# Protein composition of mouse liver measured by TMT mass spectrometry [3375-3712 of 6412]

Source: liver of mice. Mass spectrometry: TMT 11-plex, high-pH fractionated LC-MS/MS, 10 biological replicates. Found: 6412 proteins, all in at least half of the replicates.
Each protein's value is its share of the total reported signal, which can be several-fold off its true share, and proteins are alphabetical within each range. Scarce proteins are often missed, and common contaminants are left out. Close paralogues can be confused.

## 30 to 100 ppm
gene	protein
2310035C23Rik	RIKEN cDNA 2310035C23 gene
Aasdhppt	L-aminoadipate-semialdehyde dehydrogenase-phosphopantetheinyl transferase
Abcb6	ATP-binding cassette sub-family B member 6
Abhd4	Protein ABHD4
Acp2	Lysosomal acid phosphatase
Adgrl2	Adhesion G protein-coupled receptor L2
Adprs	ADP-ribosylhydrolase ARH3
Agfg1	Arf-GAP domain and FG repeat-containing protein 1
Akap8l	A-kinase anchor protein 8-like
Ap3s1	Adaptor-related protein complex 3, sigma 1 subunit
Apom	Apolipoprotein M
Apoo	MICOS complex subunit Mic26
Arhgap12	Rho GTPase-activating protein 12
Arhgap18	Rho GTPase-activating protein 18
Armc8	Armadillo repeat containing 8, isoform CRA_b
Ash2l	Set1/Ash2 histone methyltransferase complex subunit ASH2
Aspa	Aspartoacylase
Atg4b	Cysteine protease
Atg5	Autophagy protein 5
Atp1b3	Sodium/potassium-transporting ATPase subunit beta-3
Atpaf2	ATP synthase mitochondrial F1 complex assembly factor 2
Banf1	Barrier-to-autointegration factor
Bcap29	Uncharacterized protein
Bcas2	Pre-mRNA-splicing factor SPF27
Bmp2k	BMP-2-inducible protein kinase
Brcc3	Lys-63-specific deubiquitinase BRCC36
Brk1	Protein BRICK1
Bzw2	eIF5-mimic protein 1
C2cd2l	Uncharacterized protein
Camk2g	Calcium/calmodulin-dependent protein kinase type II subunit gamma
Cc2d1a	Coiled-coil and C2 domain-containing protein 1A
Ccdc134	Coiled-coil domain-containing protein 134
Ccdc90b	Coiled-coil domain-containing protein 90B, mitochondrial
Ccdc91	Coiled-coil domain-containing protein 91
Ccnt1	Cyclin-T1
Cd302	CD302 antigen
Cd47	Leukocyte surface antigen CD47
Cdk13	Cyclin-dependent kinase 13
Cdk9	Cyclin-dependent kinase 9
Cemip2	Cell surface hyaluronidase
Cept1	Choline/ethanolaminephosphotransferase 1
Cfdp1	Craniofacial development protein 1
Chmp2b	Charged multivesicular body protein 2b
Chmp7	Charged multivesicular body protein 7
Ciapin1	Anamorsin
Cirbp	Cold-inducible RNA-binding protein
Clcn3	H(+)/Cl(-) exchange transporter 3
Cmc1	COX assembly mitochondrial protein
Cnpy3	Protein canopy homolog 3
Cobl	Cordon-bleu
Cog1	Uncharacterized protein
Col4a1	Collagen alpha-1(IV) chain
Commd7	Commd7 protein
Coq4	Ubiquinone biosynthesis protein COQ4 homolog, mitochondrial
Cpn1	Carboxypeptidase N catalytic chain
Cpsf3	Uncharacterized protein
Csf1r	Macrophage colony-stimulating factor 1 receptor
Csnk1a1	Casein kinase I isoform alpha
Cstb	Cystatin-B
Ctnnbl1	Uncharacterized protein
Cybb	Uncharacterized protein
Cyp2c40	Cytochrome P450 2C40
Ddah2	Putative hydrolase DDAH2
Ddx41	DEAD (Asp-Glu-Ala-Asp) box polypeptide 41
Ddx56	Probable ATP-dependent RNA helicase DDX56
Derl1	Derlin
Dffa	DNA fragmentation factor subunit alpha
Dlg2	Disks large homolog 2
Dmd	Dystrophin
Dock1	Dedicator of cytokinesis protein 1
Dock7	Dedicator of cytokinesis protein 7
Dpy19l1	Protein C-mannosyl-transferase DPY19L1
Dst	Dystonin
Dtnb	Dystrobrevin beta
Dus3l	tRNA-dihydrouridine(47) synthase
Dusp23	Dual specificity protein phosphatase 23
Dynll2	Dynein light chain 2, cytoplasmic
Eepd1	Endonuclease/exonuclease/phosphatase family domain-containing protein 1
Efnb1	Ephrin-B1
Ehd2	EH domain-containing protein 2
Ei24	Etoposide induced 2.4 mRNA
Eif2s3y	Eukaryotic translation initiation factor 2 subunit 3, Y-linked
Eipr1	EARP and GARP complex-interacting protein 1
Elmo3	Engulfment and cell motility protein 3
Elp3	Elongator complex protein 3
Emc7	Endoplasmic reticulum membrane protein complex subunit 7
Emg1	EMG1 nucleolar protein homolog (S. cerevisiae), isoform CRA_a
Eng	Endoglin
Erlin1	Erlin-1
Esf1	ESF1, nucleolar pre-rRNA processing protein, homolog (S. cerevisiae)
Etfrf1	Electron transfer flavoprotein regulatory factor 1
Exosc7	Exosome component 7
Fam3c	Fam3c protein
Fat1	FAT atypical cadherin 1
Fbxw9	F-box and WD-40 domain protein 9
Fcgr2b	Fc receptor, IgG, low affinity IIb
Fcgrt	Fcgrt protein
Fgl1	Fibrinogen-like protein 1
Fhod1	FH1/FH2 domain-containing protein 1
Fmr1	Fragile X messenger ribonucleoprotein 1
Fxr2	Uncharacterized protein
G6pc1	Glucose-6-phosphatase catalytic subunit 1
Gabarapl1	Gamma-aminobutyric acid receptor-associated protein-like 1
Gadd45gip1	Large ribosomal subunit protein mL64
Gatad2b	Transcriptional repressor p66-beta
Gdap2	Ganglioside-induced differentiation-associated protein 2
Gde1	Glycerophosphodiester phosphodiesterase 1
Gemin5	Gemin5 protein
Gga1	ADP-ribosylation factor-binding protein GGA1
Ggact	Gamma-glutamylaminecyclotransferase
Ghdc	Uncharacterized protein
Glrx	Glutaredoxin, isoform CRA_a
Gmds	GDP-mannose 4,6 dehydratase
Gnaq	Guanine nucleotide-binding protein G(q) subunit alpha
Gng12	Guanine nucleotide-binding protein subunit gamma
Gnpat	Dihydroxyacetone phosphate acyltransferase
Grwd1	Glutamate-rich WD repeat-containing protein 1
Gtf2f1	General transcription factor IIF subunit 1
Gtf3c3	General transcription factor IIIC, polypeptide 3
H1-4	Histone H1.4
Hint3	Adenosine 5'-monophosphoramidase HINT3
Hip1	Huntingtin-interacting protein 1
Hist2h3c1	Histone H3.2
Hnrnph3	Heterogeneous nuclear ribonucleoprotein H3
Hook1	Protein Hook homolog 1
Hpn	Serine protease hepsin
Hspb1	Heat shock protein beta-1
Hypk	Huntingtin-interacting protein K
Iba57	Iron-sulfur cluster assembly factor IBA57, mitochondrial
Inppl1	Phosphatidylinositol 3,4,5-trisphosphate 5-phosphatase 2
Ints6	Integrator complex subunit 6
Irak4	Interleukin-1 receptor-associated kinase 4
Itch	MKIAA4011 protein
Itga8	Integrin alpha-8
Jpt2	Jupiter microtubule associated homolog 2
Kdsr	3-ketodihydrosphingosine reductase
Kgd4	Alpha-ketoglutarate dehydrogenase component 4
Kpna6	Importin subunit alpha
Letmd1	LETM1 domain-containing protein 1
Lig3	DNA ligase
Limd1	LIM domain-containing protein 1
Lnpk	Endoplasmic reticulum junction formation protein lunapark
Lrrc57	Uncharacterized protein
Lsm8	U6 snRNA-associated Sm-like protein LSm8
Ltf	Lactoferrin
Maco1	Macoilin
Macroh2a2	Core histone macro-H2A.2
Map3k2	Mitogen-activated protein kinase kinase kinase 2
Map3k5	Mitogen-activated protein kinase kinase kinase 5
Mgam	Maltase-glucoamylase
Mgat1	Mannoside acetylglucosaminyltransferase 1, isoform CRA_a
Mlxipl	Carbohydrate-responsive element-binding protein
Mob1b	MOB kinase activator 1B
Mocs2	Molybdopterin synthase catalytic subunit
Mrpl35	Large ribosomal subunit protein bL35m
Mrpl40	Mitochondrial ribosomal protein L40
Mrpl48	39S ribosomal protein L48, mitochondrial
Mrps11	28S ribosomal protein S11, mitochondrial
Mrps18b	Small ribosomal subunit protein mS40
Mrps6	Small ribosomal subunit protein bS6m
Msh2	DNA mismatch repair protein
Mtfp1	Uncharacterized protein
Mtfr1l	Mitochondrial fission regulator 1-like
Mtg1	Mitochondrial ribosome-associated GTPase 1
Mtmr10	Myotubularin-related protein 10
Mup1	Major urinary protein 1
Myd88	Myeloid differentiation primary response protein MyD88
Nadk	NAD kinase
Ncbp2	Nuclear cap-binding protein subunit 2
Ncor1	Nuclear receptor co-repressor 1, isoform CRA_a
Ndrg3	Protein NDRG3
Ndst1	Bifunctional heparan sulfate N-deacetylase/N-sulfotransferase 1
Nedd8	Ubiquitin-like protein NEDD8
Nfxl1	Nuclear transcription factor, X-box-binding-like 1
Nfyc	Nuclear transcription factor Y subunit gamma
Nhlrc3	NHL repeat-containing protein 3
Nhp2	H/ACA ribonucleoprotein complex subunit 2
Nip7	60S ribosome subunit biogenesis protein NIP7 homolog
Nipbl	Nipped-B-like protein
Nob1	NIN1/RPN12 binding protein 1 homolog (S. cerevisiae)
Nop10	H/ACA ribonucleoprotein complex subunit 3
Nt5c2	Cytosolic purine 5'-nucleotidase
Nt5dc1	5'-nucleotidase domain-containing protein 1
Ntpcr	Cancer-related nucleoside-triphosphatase homolog
Nubp2	Cytosolic Fe-S cluster assembly factor NUBP2
Nucb2	Nucleobindin-2
Nucks1	Nuclear ubiquitous casein and cyclin-dependent kinase substrate 1
Nudt14	Uridine diphosphate glucose pyrophosphatase NUDT14
Nudt4	Nudix (Nucleoside diphosphate linked moiety X)-type motif 4, isoform CRA_b
Nudt8	Mitochondrial coenzyme A diphosphatase NUDT8
Nup85	Nuclear pore complex protein Nup85
Nvl	Nuclear valosin-containing protein-like
Oma1	Metalloendopeptidase OMA1, mitochondrial
Osbpl11	Oxysterol-binding protein
Papola	Uncharacterized protein
Papss1	Bifunctional 3'-phosphoadenosine 5'-phosphosulfate synthase 1
Pea15	Astrocytic phosphoprotein PEA-15
Pef1	Peflin
Phf3	PHD finger protein 3
Phkg2	Phosphorylase b kinase gamma catalytic chain, liver/testis isoform
Pik3cb	Phosphatidylinositol 4,5-bisphosphate 3-kinase catalytic subunit beta isoform
Pip4k2b	Phosphatidylinositol 5-phosphate 4-kinase type-2 beta
Plekhg3	Pleckstrin homology domain-containing family G member 3
Plod3	Multifunctional procollagen lysine hydroxylase and glycosyltransferase LH3
Pnkd	Probable thioesterase PNKD
Pofut1	GDP-fucose protein O-fucosyltransferase 1
Postn	Periostin
Ppan	Suppressor of SWI4 1 homolog
Ppfia1	Liprin-alpha 1
Ppil2	RING-type E3 ubiquitin-protein ligase PPIL2
Ppp1ca	Serine/threonine-protein phosphatase PP1-alpha catalytic subunit
Ppp1r3b	Protein phosphatase 1 regulatory subunit 3B
Ppp2r1b	Serine/threonine-protein phosphatase 2A 65 kDa regulatory subunit A beta isoform
Ppp6r1	SAPS domain family, member 1
Ppwd1	Peptidylprolyl isomerase domain and WD repeat-containing protein 1
Prkcd	Protein kinase C delta type
Prmt9	Protein arginine N-methyltransferase 9
Prune1	Exopolyphosphatase PRUNE1
Psmb9	Proteasome subunit beta type
Psmd10	26S proteasome non-ATPase regulatory subunit 10
Psmg1	Proteasome assembly chaperone 1
Ptbp3	Polypyrimidine tract-binding protein 3
Pten	Mitochondrial PTENalpha
Ptgs1	Prostaglandin G/H synthase 1
Ptpn12	Tyrosine-protein phosphatase non-receptor type 12
Pvalb	Parvalbumin alpha
Pyroxd2	Pyridine nucleotide-disulfide oxidoreductase domain-containing protein 2
Q3TMV8	DCN1-like protein
Qki	KH domain-containing RNA-binding protein QKI
Rab4b	RAB4B, member RAS oncogene family
Rab5a	Ras-related protein Rab-5A
Rab5b	small monomeric GTPase
Rabgef1	Rab5 GDP/GTP exchange factor
Rabggtb	Geranylgeranyl transferase type-2 subunit beta
Ralbp1	RalA binding protein 1
Rap1a	Ras-related protein Rap-1A
Rasip1	Ras interacting protein 1
Raver1	Ribonucleoprotein PTB-binding 1
Rbm5	RNA-binding protein 5
Rbm8a	RNA-binding protein 8A
Rbsn	Rabenosyn-5
Rcn1	Reticulocalbin-1
Reep5	Receptor expression-enhancing protein
Rer1	Protein RER1
Rhog	Ras homolog gene family, member G
Rin3	Ras and Rab interactor 3
Rpap3	RNA polymerase II-associated protein 3
Rpl22	Large ribosomal subunit protein eL22
Rpl35	Large ribosomal subunit protein uL29
Rpl7l1	Large ribosomal subunit protein uL30-like 1
Rrp1	Ribosomal RNA processing protein 1 homolog A
Rtn3	Reticulon-3
Rtn4	Reticulon-4
Rxra	Retinoic acid receptor RXR-alpha
Scd1	Acyl-CoA desaturase 1
Sdr39u1	Epimerase family protein SDR39U1
Serpina10	Protein Z-dependent protease inhibitor
Sh3glb2	Endophilin-B2
Shc1	SHC-transforming protein 1
Sidt2	SID1 transmembrane family member 2
Sin3a	Paired amphipathic helix protein Sin3a
Sirt2	NAD-dependent protein deacetylase sirtuin-2
Slain2	SLAIN motif-containing protein 2
Slc16a7	Monocarboxylate transporter 2
Slc22a1	Solute carrier family 22 member 1
Slc38a3	Sodium-coupled neutral amino acid transporter 3
Slc3a2	Amino acid transporter heavy chain SLC3A2
Slc4a4	Anion exchange protein
Slc6a12	Transporter
Smad4	Mothers against decapentaplegic homolog 4
Smap1	Stromal membrane-associated protein 1
Smchd1	Structural maintenance of chromosomes flexible hinge domain-containing protein 1
Smoc1	SPARC-related modular calcium-binding protein 1
Smpd2	Sphingomyelin phosphodiesterase 2
Snrpe	Small nuclear ribonucleoprotein E
Sp100	Nuclear autoantigen Sp-100
Spata5	Spata5 protein
Sphk2	Uncharacterized protein
Srpk1	Uncharacterized protein
Srsf9	Serine/arginine-rich splicing factor 9
Ssbp1	Single-stranded DNA binding protein 1
Stap2	Signal-transducing adaptor protein 2
Stard13	StAR-related lipid transfer protein 13
Stk25	Uncharacterized protein
Stk38l	Serine/threonine-protein kinase 38-like
Strip1	Uncharacterized protein
Strn3	Striatin-3
Stx4	Syntaxin-4
Stx8	Syntaxin-8
Sumf1	Formylglycine-generating enzyme
Sumo1	Small ubiquitin-related modifier 1
Tapt1	Transmembrane anterior posterior transformation protein 1
Tbcc	Tubulin-specific chaperone C
Tdrd3	Tudor domain-containing protein 3
Tex264	Testis-expressed protein 264 homolog
Tf	Serotransferrin
Tha1	L-threonine aldolase
Thoc1	THO complex subunit 1
Thoc5	THO complex subunit 5 homolog
Thtpa	Thiamine-triphosphatase
Timm10b	Mitochondrial import inner membrane translocase subunit Tim10 B
Tinagl1	Tubulointerstitial nephritis antigen-like
Tlcd2	TLC domain-containing protein 2
Tmed5	Transmembrane emp24 protein transport domain containing 5
Tmem11	Transmembrane protein 11, mitochondrial
Tmem126b	Complex I assembly factor TMEM126B, mitochondrial
Tmtc3	MCG142017, isoform CRA_a
Toe1	Target of EGR1 protein 1
Tom1	Target of Myb1 membrane trafficking protein
Tomm22	Mitochondrial import receptor subunit TOM22 homolog
Tomm5	Mitochondrial import receptor subunit TOM5 homolog
Tpk1	Thiamine pyrophosphokinase 1
Tprg1l	Tumor protein p63-regulated gene 1-like protein
Tradd	TNFRSF1A-associated via death domain
Trappc5	Trafficking protein particle complex subunit 5
Trip10	Cdc42-interacting protein 4
Ttc1	Uncharacterized protein
Ttc27	Tetratricopeptide repeat protein 27
Ubap2	Ubiquitin-associated protein 2
Ube2g1	Ubiquitin-conjugating enzyme E2 G1
Ube2z	Ubiquitin-conjugating enzyme E2 Z
Ubxn7	UBX domain-containing protein 7
Vps26c	Vacuolar protein sorting-associated protein 26C
Vps8	Vacuolar protein sorting-associated protein 8 homolog
Vrk3	Uncharacterized protein
Vwf	von Willebrand factor
Wars2	Tryptophan--tRNA ligase, mitochondrial
Wdr36	WD repeat domain 36
Wdr44	WD repeat-containing protein 44
Wdr45b	WD repeat domain phosphoinositide-interacting protein 3
Wdr81	WD repeat-containing protein 81
Wdtc1	WD and tetratricopeptide repeats protein 1
Wipi2	WD repeat domain phosphoinositide-interacting protein 2
Xpo5	Exportin 5
Yap1	Transcriptional coactivator YAP1
Zfand6	AN1-type zinc finger protein 6
Zmat2	Zinc finger matrin-type protein 2
Zyx	Uncharacterized protein